## Dpt Dermatopontin, Rattus norvegicus

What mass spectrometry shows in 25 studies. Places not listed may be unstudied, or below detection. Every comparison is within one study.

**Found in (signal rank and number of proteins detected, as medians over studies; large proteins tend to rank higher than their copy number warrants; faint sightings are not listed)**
biotube graft; #46 of 1600 (1 study)
colon; #290 of 1800 (1 study)
skeletal muscle; #500 of 3400 (1 study)
skin; #310 of 780 (1 study)
heart; #830 of 4600 (5 studies, 520 to 1300)
submandibular gland; #1000 of 4700 (1 study)
heart left ventricle; #970 of 3300 (2 studies, 890 to 1100)
urine; #910 of 1900 (1 study)
lung; #2000 of 7600 (2 studies, 770 to 3200)
kidney tubules; #1800 of 5900 (1 study)
ovary; #1200 of 2400 (1 study)
glomerulus; #2400 of 6200 (1 study)
liver; #2400 of 4300 (4 studies, 1800 to 2600)
kidney; #3100 of 7300 (3 studies, 2200 to 4000)
right atrium; #2800 of 5700 (1 study)
testis; #2800 of 5600 (1 study)
right ventricle; #2800 of 5300 (1 study)
left atrium; #3100 of 5600 (1 study)

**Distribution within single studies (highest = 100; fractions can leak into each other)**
right ventricle 100, right atrium 87, left atrium 67, left ventricle 30
skeletal muscle 100, lung 60, testis 11, kidney 9

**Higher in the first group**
myocardial infarction vs sham operation, 15 days after operation, in heart tissue of rats: 3x (n=3)
15 days vs day of myocardial infarction, untreated, in heart tissue of rats: quantified only in MI day 15 (n=3)
pregnancy (day 18 of gestation) vs non-pregnant, in liver of adult female Wistar rats: 2x (n=7)
Tbx18 transduction vs GFP transduction, in neonatal rat ventricular myocytes in culture: 1.5x (n=5)

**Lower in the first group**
angiotumoroid (tumor cells plus microvascular fragments) vs microvascular fragment spheroid, in angiotumoroids of primary rat breast tumor cells co-cultured with adipose-derived microvascular fragments in low-attachment culture vs spheroids of rat adipose-derived microvascular fragments grown in low-attachment culture: quantified only in MVF spheroid (n=4)
TNBS-induced ulcerative colitis vs untreated control, in colon tissue of rats: 2.4x (n=3)
3D spheroid culture vs 2D monolayer culture, in primary cells from DMBA-induced mammary tumours of female Wistar rats, expanded in culture: 2.5x (n=5)

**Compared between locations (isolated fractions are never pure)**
left atrium vs left ventricle, in heart tissue of rats: 2.2x higher (n=3)
lung vs kidney, in Rattus norvegicus: 5.1x higher (n=4)
leg muscle vs kidney, in Rattus norvegicus: 12x higher (n=4)